== C4B63_28g39 – Ankyrin/TPR repeat protein, Trypanosoma cruzi ==

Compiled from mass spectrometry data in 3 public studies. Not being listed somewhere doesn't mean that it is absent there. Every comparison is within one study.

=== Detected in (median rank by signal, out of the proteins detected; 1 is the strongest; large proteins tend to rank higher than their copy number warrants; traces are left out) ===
- cultured cells	no. 520 of 3200 (1 study)
- cultured cells (Trypanosoma cruzi with Rattus norvegicus)	no. 740 of 3100 (1 study)
- trypomastigotes	no. 1200 of 2300 (1 study)

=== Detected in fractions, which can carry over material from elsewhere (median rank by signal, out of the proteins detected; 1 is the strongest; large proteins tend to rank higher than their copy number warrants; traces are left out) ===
- cultured cells, soluble fraction	no. 360 of 2000 (1 study)

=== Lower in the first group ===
- metacyclic trypomastigotes vs epimastigotes [Trypanosoma cruzi Sylvio X10 metacyclic trypomastigotes purified from culture vs Trypanosoma cruzi Sylvio X10 epimastigotes from axenic culture]: 1.6× (n=4)
- amastigotes vs epimastigotes [Trypanosoma cruzi Sylvio X10 amastigotes purified from infected H9-C2 cardiomyocyte cultures vs Trypanosoma cruzi Sylvio X10 epimastigotes from axenic culture]: 1.4× (n=4)